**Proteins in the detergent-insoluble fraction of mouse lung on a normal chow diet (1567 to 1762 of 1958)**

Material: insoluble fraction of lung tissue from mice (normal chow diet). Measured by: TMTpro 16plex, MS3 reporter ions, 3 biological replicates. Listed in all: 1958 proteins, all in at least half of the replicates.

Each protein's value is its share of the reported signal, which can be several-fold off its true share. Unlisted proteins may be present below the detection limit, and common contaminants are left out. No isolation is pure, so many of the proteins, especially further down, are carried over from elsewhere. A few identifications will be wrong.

rank,gene,protein,abundance (ppm)
1567,Abca3,Phospholipid-transporting ATPase ABCA3,22
1568,Lamtor1,Ragulator complex protein LAMTOR1,22
1569,Efnb2,Ephrin-B2,22
1570,Metap2,Methionine aminopeptidase 2,22
1571,Cul3,Cullin-3,22
1572,Elmo1,Engulfment and cell motility protein 1,21
1573,Nisch,Nischarin,21
1574,Mcts1/Mcts2,Malignant T-cell-amplified sequence 1,21
1575,Nploc4,Nuclear protein localization protein 4 homolog,21
1576,Cul5,Cullin-5,21
1577,Rab8a,Ras-related protein Rab-8A,21
1578,Pccb,"Propionyl-CoA carboxylase beta chain, mitochondrial",21
1579,Sf3b3,Splicing factor 3B subunit 3,21
1580,Hip1,Huntingtin-interacting protein 1,21
1581,Selenop,Selenoprotein P,21
1582,Prkcd,Protein kinase C delta type,21
1583,Eif2s1,Eukaryotic translation initiation factor 2 subunit 1,21
1584,Cenpv,Centromere protein V,21
1585,Lzic,Protein LZIC,21
1586,Fgf1,Fibroblast growth factor 1,21
1587,Col5a2,Collagen alpha-2(V) chain,21
1588,Kank3,KN motif and ankyrin repeat domain-containing protein 3,21
1589,Usp14,Ubiquitin carboxyl-terminal hydrolase 14,21
1590,Cse1l,Exportin-2,20
1591,Pdhx,"Pyruvate dehydrogenase protein X component, mitochondrial",20
1592,Asph,Aspartyl/asparaginyl beta-hydroxylase,20
1593,Rars1,"Arginine--tRNA ligase, cytoplasmic",20
1594,Git1,ARF GTPase-activating protein GIT1,20
1595,Cmpk2,"UMP-CMP kinase 2, mitochondrial",20
1596,Pon2,Serum paraoxonase/arylesterase 2,20
1597,Smim15,Small integral membrane protein 15,20
1598,Hsph1,Heat shock protein 105 kDa,20
1599,Cspg4,Chondroitin sulfate proteoglycan 4,20
1600,Acsm1,"Acyl-coenzyme A synthetase ACSM1, mitochondrial",20
1601,Sec22b,Vesicle-trafficking protein SEC22b,20
1602,Ctbp1/Ctbp2,C-terminal-binding protein 1,20
1603,Plbd1,Phospholipase B-like 1,20
1604,Dapk2,Death-associated protein kinase 2,20
1605,Ykt6,Synaptobrevin homolog YKT6,20
1606,Ncstn,Nicastrin,20
1607,Gls,"Glutaminase kidney isoform, mitochondrial",20
1608,Syne2,Nesprin-2,20
1609,Arap3,"Arf-GAP with Rho-GAP domain, ANK repeat and PH domain-containing protein 3",19
1610,Cacybp,Calcyclin-binding protein,19
1611,Ano10,Anoctamin-10,19
1612,Evpl,Envoplakin,19
1613,Serpind1,Heparin cofactor 2,19
1614,Paics,Bifunctional phosphoribosylaminoimidazole carboxylase/phosphoribosylaminoimidazole succinocarboxamide synthetase,19
1615,Selenof,Selenoprotein F,19
1616,Emc1,ER membrane protein complex subunit 1,19
1617,Ndufs7,"NADH dehydrogenase [ubiquinone] iron-sulfur protein 7, mitochondrial",19
1618,Git2,ARF GTPase-activating protein GIT2,19
1619,Arhgef7,Rho guanine nucleotide exchange factor 7,19
1620,Atxn10,Ataxin-10,19
1621,Sqor,"Sulfide:quinone oxidoreductase, mitochondrial",19
1622,Tnpo1,Transportin-1,19
1623,Srp68,Signal recognition particle subunit SRP68,18
1624,Rab8b,Ras-related protein Rab-8B,18
1625,Ass1,Argininosuccinate synthase,18
1626,Uap1l1,UDP-N-acetylhexosamine pyrophosphorylase-like protein 1,18
1627,Ppt1,Palmitoyl-protein thioesterase 1,18
1628,Pip4k2b/Pip4k2a,Phosphatidylinositol 5-phosphate 4-kinase type-2 beta,18
1629,Itga6,Integrin alpha-6,18
1630,Hdhd2,Haloacid dehalogenase-like hydrolase domain-containing protein 2,18
1631,Cyb5b,Cytochrome b5 type B,18
1632,Chmp1a,Charged multivesicular body protein 1a,18
1633,Ero1a,ERO1-like protein alpha,18
1634,Uba2,SUMO-activating enzyme subunit 2,18
1635,Camk2g,Calcium/calmodulin-dependent protein kinase type II subunit gamma,18
1636,Rmdn1,Regulator of microtubule dynamics protein 1,18
1637,Agpat4,1-acyl-sn-glycerol-3-phosphate acyltransferase delta,18
1638,Sort1,Sortilin,18
1639,Isoc1,Isochorismatase domain-containing protein 1,18
1640,Ctsb,Cathepsin B,18
1641,Rab21,Ras-related protein Rab-21,18
1642,Plxnb2,Plexin-B2,18
1643,Apmap,Adipocyte plasma membrane-associated protein,18
1644,Ddx19a,ATP-dependent RNA helicase DDX19A,18
1645,Ckap5,Cytoskeleton-associated protein 5,17
1646,Nrdc,Nardilysin,17
1647,Rpl27a,Large ribosomal subunit protein uL15,17
1648,Crat,Carnitine O-acetyltransferase,17
1649,Rida,2-iminobutanoate/2-iminopropanoate deaminase,17
1650,Rbm39,RNA-binding protein 39,17
1651,Pck2,"Phosphoenolpyruvate carboxykinase [GTP], mitochondrial",17
1652,Agk,"Acylglycerol kinase, mitochondrial",17
1653,Ddx21,Nucleolar RNA helicase 2,17
1654,Sf3b4,Splicing factor 3B subunit 4,17
1655,Vbp1,Prefoldin subunit 3,17
1656,Gm2a,Ganglioside GM2 activator,17
1657,Clpp,"ATP-dependent Clp protease proteolytic subunit, mitochondrial",17
1658,Bag1,BAG family molecular chaperone regulator 1,17
1659,Fkbp9,Peptidyl-prolyl cis-trans isomerase FKBP9,17
1660,Tns3,Tensin-3,17
1661,Aldh3b1,Aldehyde dehydrogenase family 3 member B1,17
1662,Ndufa9,"NADH dehydrogenase [ubiquinone] 1 alpha subcomplex subunit 9, mitochondrial",17
1663,Acaca,Acetyl-CoA carboxylase 1,17
1664,Srp72,Signal recognition particle subunit SRP72,17
1665,Inpp1,Inositol polyphosphate 1-phosphatase,16
1666,Ap1m1,AP-1 complex subunit mu-1,16
1667,Hk2,Hexokinase-2,16
1668,Thop1,Thimet oligopeptidase,16
1669,Efnb1,Ephrin-B1,16
1670,Wdr37,WD repeat-containing protein 37,16
1671,Rigi,Antiviral innate immune response receptor RIG-I,16
1672,Ahsa1,Activator of 90 kDa heat shock protein ATPase homolog 1,16
1673,Hars1,"Histidine--tRNA ligase, cytoplasmic",16
1674,Trap1,"Heat shock protein 75 kDa, mitochondrial",16
1675,Vac14,Protein VAC14 homolog,16
1676,Hyal2,Hyaluronidase-2,16
1677,Vcam1,Vascular cell adhesion protein 1,16
1678,Fcho2,F-BAR domain only protein 2,16
1679,Shank3,SH3 and multiple ankyrin repeat domains protein 3,16
1680,Dnaja4,DnaJ homolog subfamily A member 4,16
1681,Gss,Glutathione synthetase,16
1682,Ttc38,Tetratricopeptide repeat protein 38,16
1683,Adpgk,ADP-dependent glucokinase,16
1684,Fbln1,Fibulin-1,16
1685,Srsf11,Serine and arginine-rich splicing factor 11,16
1686,Acot1,Acyl-coenzyme A thioesterase 1,16
1687,Aimp2,Aminoacyl tRNA synthase complex-interacting multifunctional protein 2,16
1688,Ppm1g,Protein phosphatase 1G,16
1689,Homer3,Homer protein homolog 3,15
1690,Cops6,COP9 signalosome complex subunit 6,15
1691,Srrt,Serrate RNA effector molecule homolog,15
1692,Iars1,"Isoleucine--tRNA ligase, cytoplasmic",15
1693,Puf60,Poly(U)-binding-splicing factor PUF60,15
1694,Hexb,Beta-hexosaminidase subunit beta,15
1695,Cops7a,COP9 signalosome complex subunit 7a,15
1696,Dhrs7b,Dehydrogenase/reductase SDR family member 7B,15
1697,Pdcd10,Programmed cell death protein 10,15
1698,Rabgap1,Rab GTPase-activating protein 1,15
1699,Gpd1,"Glycerol-3-phosphate dehydrogenase [NAD(+)], cytoplasmic",15
1700,Nudt5,ADP-sugar pyrophosphatase,15
1701,Inhca,Inhibitor of carbonic anhydrase,15
1702,Actr10,Actin-related protein 10,15
1703,Csnk1d/Csnk1e,Casein kinase I isoform delta,15
1704,C8a,Complement component C8 alpha chain,15
1705,Iah1,Isoamyl acetate-hydrolyzing esterase 1 homolog,15
1706,Tomm34,Mitochondrial import receptor subunit TOM34,15
1707,Cdc42ep4,Cdc42 effector protein 4,14
1708,Hook3,Protein Hook homolog 3,14
1709,Hip1r,Huntingtin-interacting protein 1-related protein,14
1710,Slc25a13,"Electrogenic aspartate/glutamate antiporter SLC25A13, mitochondrial",14
1711,Tm9sf3,Transmembrane 9 superfamily member 3,14
1712,Atg7,Ubiquitin-like modifier-activating enzyme ATG7,14
1713,Eif3l,Eukaryotic translation initiation factor 3 subunit L,14
1714,Arhgap17,Rho GTPase-activating protein 17,14
1715,Impdh2,Inosine-5'-monophosphate dehydrogenase 2,14
1716,Ankrd44,Serine/threonine-protein phosphatase 6 regulatory ankyrin repeat subunit B,14
1717,Necap2,Adaptin ear-binding coat-associated protein 2,14
1718,Hs1bp3,HCLS1-binding protein 3,14
1719,Fnta,Protein farnesyltransferase/geranylgeranyltransferase type-1 subunit alpha,14
1720,Fah,Fumarylacetoacetase,14
1721,Ssbp1,"Single-stranded DNA-binding protein, mitochondrial",13
1722,Mccc2,"Methylcrotonoyl-CoA carboxylase beta chain, mitochondrial",13
1723,Ubr4,E3 ubiquitin-protein ligase UBR4,13
1724,Cstf2/Cstf2t,Cleavage stimulation factor subunit 2,13
1725,Mpi,Mannose-6-phosphate isomerase,13
1726,Scpep1,Retinoid-inducible serine carboxypeptidase,13
1727,Chd4,Chromodomain-helicase-DNA-binding protein 4,13
1728,Copg2,Coatomer subunit gamma-2,13
1729,Rab27a,Ras-related protein Rab-27A,13
1730,Bin1,Myc box-dependent-interacting protein 1,13
1731,Eif3f,Eukaryotic translation initiation factor 3 subunit F,13
1732,Ssr4,Translocon-associated protein subunit delta,13
1733,Cops3,COP9 signalosome complex subunit 3,13
1734,Dcun1d1,DCN1-like protein 1,13
1735,Idh3g,"Isocitrate dehydrogenase [NAD] subunit gamma 1, mitochondrial",13
1736,Kctd12,BTB/POZ domain-containing protein KCTD12,13
1737,Itgav,Integrin alpha-V,13
1738,Itgb5,Integrin beta-5,13
1739,Atad1,Outer mitochondrial transmembrane helix translocase,13
1740,Ppp2r5c,Serine/threonine-protein phosphatase 2A 56 kDa regulatory subunit gamma isoform,13
1741,Mrc2,C-type mannose receptor 2,13
1742,Pdxdc1,Pyridoxal-dependent decarboxylase domain-containing protein 1,13
1743,Tek,Angiopoietin-1 receptor,13
1744,Skic8,Superkiller complex protein 8,13
1745,Dsp,Desmoplakin,13
1746,Bin2,Bridging integrator 2,13
1747,Ampd3,AMP deaminase 3,13
1748,Nrbp1,Nuclear receptor-binding protein,13
1749,Pacs1,Phosphofurin acidic cluster sorting protein 1,13
1750,Spon1,Spondin-1,12
1751,Map1s,Microtubule-associated protein 1S,12
1752,Anxa9,Annexin A9,12
1753,Cdk6/Cdk5/Cdk1/…,Cyclin-dependent kinase 6,12
1754,Appl1,DCC-interacting protein 13-alpha,12
1755,Ppm1a,Protein phosphatase 1A,12
1756,Ociad1,OCIA domain-containing protein 1,12
1757,Pir,Pirin,12
1758,Yap1,Transcriptional coactivator YAP1,12
1759,Acox1,Peroxisomal acyl-coenzyme A oxidase 1,12
1760,Ppp5c,Serine/threonine-protein phosphatase 5,12
1761,Atp6v1c1,V-type proton ATPase subunit C 1,12
1762,C4bpa,C4b-binding protein,12